# Homo sapiens KCTD21 (BTB/POZ domain-containing protein KCTD21) [Q4G0X4]

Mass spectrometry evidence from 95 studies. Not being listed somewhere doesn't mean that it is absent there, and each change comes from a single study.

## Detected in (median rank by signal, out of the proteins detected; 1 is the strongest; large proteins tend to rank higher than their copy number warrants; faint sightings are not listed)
* bile duct	no. 1700 of 4600 (1 study)
* substantia nigra	no. 2200 of 5000 (2 studies, 1800 to 2700)
* lymphoma cell lines	no. 3300 of 9100 (1 study)
* skull	no. 2000 of 3300 (1 study)
* temporal cortex	no. 2600 of 5300 (1 study)
* primary hepatocytes	no. 2800 of 5400 (2 studies, 2700 to 2800)
* skin organoid epidermis	no. 3200 of 7100 (1 study)
* hepatocytes	no. 2600 of 4500 (3 studies, 1900 to 3100)
* iPSC-derived cardiomyocytes	no. 3200 of 6400 (2 studies, 3000 to 3400)
* adrenal gland	no. 3500 of 6900 (2 studies, 1900 to 5100)
* liver	no. 3000 of 5000 (10 studies, middle half 2800 to 3100)
* brain	no. 3200 of 5700 (2 studies, 3000 to 3500)
* cerebral cortex	no. 3300 of 5500 (1 study)
* pancreatic islets	no. 3700 of 6900 (1 study)
* H441 cells	no. 4000 of 7700 (2 studies, 3200 to 4700)
* dentate gyrus	no. 3300 of 4900 (1 study)
* neutrophils	no. 3300 of 5000 (1 study)
* exocrine pancreas	no. 3900 of 6700 (1 study)
* thoracic aorta	no. 4000 of 6800 (1 study)
* germinal vesicle oocytes	no. 3800 of 6000 (1 study)
* intestinal organoid monolayers (Homo sapiens with microbial community)	no. 3900 of 6300 (1 study)
* dermal fibroblasts	no. 4300 of 7500 (2 studies)
* differentiated neural progenitor cells	no. 3900 of 5900 (1 study)
* iPSC-derived astrocytes	no. 4300 of 6900 (3 studies, 4200 to 4600)
* HFFF-TERT fibroblasts (Homo sapiens with human cytomegalovirus)	no. 4000 of 5800 (1 study)
* VL-17A cells	no. 4200 of 6100 (1 study)
* articular chondrocytes	no. 4600 of 7200 (1 study)
* A549 cells	no. 4700 of 7400 (3 studies, 4400 to 4700)
* D283 Med cells	no. 5300 of 9600 (1 study)
* medulloblastoma	no. 5000 of 8200 (1 study)
* medulloblastoma tumor	no. 5000 of 8300 (1 study)
* PANC-1 cells	no. 4900 of 7800 (1 study)
* 1321N1 cells	no. 5800 of 11000 (1 study)
* prostate cancer cells	no. 5500 of 9600 (1 study)
* LNCaP cells	no. 5400 of 8800 (1 study)
* breast	no. 4900 of 7300 (1 study)
* TT cells	no. 5200 of 8100 (1 study)
* iPSC-derived macrophages	no. 5000 of 7200 (2 studies, 3600 to 6300)
* microglia	no. 5000 of 7200 (1 study)
* PC-3 cells	no. 5600 of 9000 (1 study)
* MEG-01 cells	no. 5200 of 7400 (1 study)
* iPSC-derived dopaminergic neurons	no. 5700 of 8800 (1 study)
* HFFF-TERT fibroblasts (Homo sapiens with Human betaherpesvirus 5)	no. 5400 of 7800 (1 study)
* kidney endothelial cells	no. 5700 of 8500 (1 study)
* endothelial colony forming cells	no. 5700 of 8300 (1 study)
* blood outgrowth endothelial cells	no. 5700 of 8300 (1 study)
* lung endothelial cells	no. 5800 of 8500 (1 study)
* cardiac endothelial cells	no. 5800 of 8400 (1 study)
* kidney tubular epithelial cells	no. 6400 of 9200 (1 study)
* colorectal tumor	no. 6600 of 10000 (1 study)
* MDA-MB-468 cells	no. 7000 of 11000 (1 study)

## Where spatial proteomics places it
* cytosol	U2OS cells, HEK293 cells
* cytosol, including cytoskeleton	NCI-H322 cells

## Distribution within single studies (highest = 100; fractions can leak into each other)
* pleura cancer cell lines 100, thyroid cancer cells 51, prostate cancer cell lines 43, esophagus cancer cell lines 40, down to stomach cancer cell lines 24
* HCC1187 cells 100, MCF7 cells 77, HCC1954 cells 57, SK-BR-3 cells 53, down to BT-549 cells 42
* TALL-104 cells 100, CCRF-HSB-2 cells 69, Kasumi-10 cells 59, DND-41 cells 57, down to MOLT-14 cells 21

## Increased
* gefitinib (48 h) vs untreated, both with control siRNA [human A431 epidermoid carcinoma cells]: 1.4x (n=3)
* cisplatin vs dimethylformamide vehicle [human A549 lung carcinoma cells]: 2.9x (n=5)
* 20 µM E2 vs untreated [human BT474 breast cancer cells]: 1.9x (n=4)
* Inflachromene (5 days) vs untreated [proliferative early-passage human IMR90 lung fibroblasts]: 1.7x (n=3)
* serum starvation (0.01% FBS, 1 day) vs complete medium [proliferative early-passage human IMR90 lung fibroblasts]: 1.9x (n=3)
* induced hepatocytes vs iPSCs, both control [induced hepatocytes differentiated from human iPSCs in culture vs human induced pluripotent stem cells]: quantified only in iHep control (n=5)
* day 1 vs day 0 of neuronal differentiation [H9 human embryonic stem cells differentiating into induced neurons by NGN2 induction]: 1.4x (n=2)
* day 2 vs day 0 of neuronal differentiation [H9 human embryonic stem cells differentiating into induced neurons by NGN2 induction]: 2x (n=2)
* day 4 vs day 0 of neuronal differentiation [H9 human embryonic stem cells differentiating into induced neurons by NGN2 induction]: 2.2x (n=2)
* day 6 vs day 0 of neuronal differentiation [H9 human embryonic stem cells differentiating into induced neurons by NGN2 induction]: 2.4x (n=2); this study has 3 more such comparisons
* day 60 vs day 5 of maturation, wild type [human iPSC-derived cardiomyocytes]: 2.5x (n=3)
* day 60 vs day 5 of maturation, cTnC D65A mutant [human iPSC-derived cardiomyocytes]: 3.7x (n=3)
* day 17 of differentiation vs day 0 [human induced pluripotent stem cells differentiated into keratinocytes in culture]: 4.8x (n=5)
* day 3 of neuronal differentiation vs undifferentiated iPSCs [human KOLF2.1J iPSCs differentiated into neurons in culture]: 3.4x (n=5)
* day 7 of neuronal differentiation vs undifferentiated iPSCs [human KOLF2.1J iPSCs differentiated into neurons in culture]: 3x (n=5)
* day 10 of neuronal differentiation vs undifferentiated iPSCs [human KOLF2.1J iPSCs differentiated into neurons in culture]: 3.3x (n=5)
* day 14 of neuronal differentiation vs undifferentiated iPSCs [human KOLF2.1J iPSCs differentiated into neurons in culture]: 5x (n=5); this study has 2 more such comparisons
* day 4 of differentiation vs day 0 iPSCs [human Ff-I01 iPSCs differentiated into hepatocyte-like cells in 2D culture]: 1.9x (n=2)
* day 11 of differentiation vs day 0 iPSCs [human Ff-I01 iPSCs differentiated into hepatocyte-like cells in 2D culture]: 1.8x (n=3)
* day 13 of differentiation vs day 0 iPSCs [human Ff-I01 iPSCs differentiated into hepatocyte-like cells in 2D culture]: 2.6x (n=3)
* day 21 of differentiation vs day 0 iPSCs [human Ff-I01 iPSCs differentiated into hepatocyte-like cells in 2D culture]: 4.6x (n=3)
* 10 nM R1881 vs ethanol vehicle [human LNCaP cells grown in charcoal-stripped serum medium]: 2.7x (n=3)
* long-term estrogen-deprived (LTED) vs parental, both serum-starved and unstimulated [human MCF7 breast cancer cells]: 2.6x (n=3)
* long-term estrogen-deprived (LTED) cells in their own estrogen-free medium vs parental cells in normal medium [human MCF7 breast cancer cells]: 2.3x (n=3)
* long-term estrogen deprivation vs parental regular medium [human MCF7 breast cancer cells]: 1.7x (n=3)
* palbociclib (7 days) vs DMSO, in serum-containing medium [human MDA-MB-231 breast cancer cells]: 1.6x (n=2)
* palbociclib (7 days) vs DMSO, serum-free medium for the last 24 h [human MDA-MB-231 breast cancer cells]: 1.4x (n=3)
* PC3 prostate cancer cells vs benign RWPE-1 cells, both in MEM [human PC3 prostate cancer cells vs human RWPE-1 benign prostate epithelial cells]: 1.6x (n=3)
* day 3 vs day 0 of neuronal induction, 2D culture [human ReNcell neural stem cells differentiated into neurons]: 2.2x (n=2)
* day 8 vs day 0 of neuronal induction, 2D culture [human ReNcell neural stem cells differentiated into neurons]: 3.5x (n=2)
* day 18 vs day 0 of neuronal induction, 2D culture [human ReNcell neural stem cells differentiated into neurons]: 4.1x (n=2)
* day 3 vs day 0 of neuronal induction, 3D culture [human ReNcell neural stem cells differentiated into neurons]: 1.9x (n=2); this study has 2 more such comparisons
* 2% DMSO vs N2B27 medium without DMSO [human naive pluripotent stem cells differentiated in 2D culture toward trophectoderm]: 2x
* 1 nM R1881 for 28 h vs DMSO [human VCaP prostate cancer cells after 2 days in hormone-deprived medium]: 2.3x (n=3)
* 100 mM ethanol for 48 h vs untreated [human VL-17A cells (HepG2 derivative overexpressing alcohol dehydrogenase and CYP2E1)]: 1.6x (n=5)

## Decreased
* 22Rv1 prostate cancer cells vs benign RWPE-1 cells, both in MEM [human 22Rv1 prostate cancer cells vs human RWPE-1 benign prostate epithelial cells]: 1.6x (n=3)
* iPSC 201B7 vs parental dermal fibroblasts [human induced pluripotent stem cells 201B7 vs human dermal fibroblasts HDF1388 in culture]: quantified only in Fibroblasts (n=3)
* hepatocellular carcinoma tumor vs adjacent non-tumor tissue [liver tissue from patients with hepatocellular carcinoma]: 1.7x (n=124)
* STARD7 shRNA knockdown vs control shRNA [human MCF7 breast cancer cells]: 1.8x (n=3)
* Sertoli cell only syndrome vs obstructive azoospermia with normal spermatogenesis [formalin-fixed paraffin-embedded testis biopsies from men with azoospermia]: 2.9x (n=9)
* MVA infection (12 h) vs mock-infected (12 h) [PMA-differentiated human THP-1 macrophages]: 1.4x (n=2)
* MVA infection with cytosine arabinoside (12 h) vs mock-infected (12 h) [PMA-differentiated human THP-1 macrophages]: 1.4x (n=2)
* temozolomide for 6 days vs untreated [human U251 glioblastoma cells under continuous temozolomide treatment]: quantified only in Day 0 (n=5)
* TBXT-inhibiting DARPin D4 vs control DARPin E3_5, both with non-targeting sgRNA [human UM-Chor1 chordoma cells expressing Cas9]: 1.7x (n=3)
* TBXT-inhibiting DARPin D4 vs control DARPin E3_5, both with IGFBP3 knockout [human UM-Chor1 chordoma cells expressing Cas9]: 1.8x (n=3)
* reconditioning with whole blood vs decellularized [tissue-engineered human veins]: 1.4x (n=15)

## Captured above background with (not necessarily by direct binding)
* GFP-TRIB2 pull-down vs GFP alone [anti-GFP pull-downs from human HEK293T cells transiently expressing GFP-fusion proteins]: quantified only in TRIB2 (n=3)

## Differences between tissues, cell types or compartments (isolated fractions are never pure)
* liver sinusoidal endothelial cells vs hepatocytes [Homo sapiens]: 7x lower (n=3)

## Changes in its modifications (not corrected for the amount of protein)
* S2 phosphorylation (Q4G0X4): 1Ins analog (10 nM, 15 min) vs unstimulated [human SH-SY5Y neuroblastoma cells, serum-starved for 4 h]: 1.7x lower (n=6)